Hypoxia versus normoxia in mouse mIMCD-3 collecting duct cells: whole-cell proteome

Mouse mIMCD-3 cells, a tubular epithelial line from the kidney inner medulla, were cultured under low oxygen or normal oxygen, and their whole-cell proteomes were compared. At low oxygen, hypoxia-inducible factors (HIFs) escape degradation and switch on genes that adapt cells to reduced oxygen supply. The renal medulla is naturally low in oxygen, so these cells are a model of a hypoxia-exposed kidney segment.

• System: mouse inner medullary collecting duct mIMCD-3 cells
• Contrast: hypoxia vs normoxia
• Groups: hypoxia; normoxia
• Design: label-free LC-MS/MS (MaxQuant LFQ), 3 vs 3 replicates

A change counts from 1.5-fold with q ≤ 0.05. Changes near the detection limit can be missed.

Of 4547 proteins tested, 3 were higher and none lower in “hypoxia” than in “normoxia”.

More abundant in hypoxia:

| Gene | Accession | Protein | Fold | Same direction in |
| --- | --- | --- | --- | --- |
| Kdm3a | Q6PCM1 | Lysine-specific demethylase 3A | 3.2× | 3/3 |
| Plod2 | Q9R0B9 | Procollagen-lysine,2-oxoglutarate 5-dioxygenase 2 | 3× | 3/3 |
| P4ha2 | Q60716 | Prolyl 4-hydroxylase subunit alpha-2 | 2.9× | 3/3 |

Three well-known HIF targets rise: the histone demethylase KDM3A and two collagen-modifying enzymes, lysyl hydroxylase PLOD2 and prolyl 4-hydroxylase subunit P4HA2. The proteome as a whole shifts little.